## Plasma proteome of voluntarily running versus sedentary mice

Adult mice given the chance to run voluntarily were compared with sedentary mice, and their blood plasma was analysed by label-free mass spectrometry after albumin and immunoglobulin G were removed. The study asked which circulating proteins change with exercise. Such proteins might explain why plasma from running mice reduces inflammation in the brain and improves memory when infused into sedentary animals.

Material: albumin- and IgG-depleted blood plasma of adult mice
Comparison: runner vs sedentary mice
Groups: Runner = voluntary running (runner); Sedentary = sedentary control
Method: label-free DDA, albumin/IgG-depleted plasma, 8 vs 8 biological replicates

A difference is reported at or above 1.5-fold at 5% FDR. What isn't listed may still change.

Of 178 proteins compared, 3 were higher and 1 lower in “Runner” than in “Sedentary”.

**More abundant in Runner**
Complement factor H (Cfh): 2-fold, 8/8 agree; Leukemia inhibitory factor receptor (Lifr): 1.6-fold, 8/8 agree; Coagulation factor XIII A chain (F13a1): 1.5-fold, 8/8 agree.

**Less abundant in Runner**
Thyroxine-binding globulin (Serpina7): 1.9-fold, 8/8 agree.

Complement factor H is higher in runners. It is a main negative regulator of the alternative complement pathway, which fits the idea that exercise raises complement inhibitors in the blood. Thyroxine-binding globulin, a plasma carrier of thyroid hormone, is lower in runners.